## TMEM43 – Transmembrane protein 43 in Chlorocebus sabaeus

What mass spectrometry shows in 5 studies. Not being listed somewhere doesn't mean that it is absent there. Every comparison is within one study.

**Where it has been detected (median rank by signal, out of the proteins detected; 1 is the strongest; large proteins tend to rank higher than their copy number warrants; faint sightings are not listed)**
COS-7 cells; rank 940 of 7900 (1 study)
Vero E6 cells (Chlorocebus sabaeus with Severe acute respiratory syndrome coronavirus 2); rank 820 of 4300 (4 studies, 340 to 2500)
Vero E6 cells; rank 1100 of 5100 (2 studies, 690 to 1600)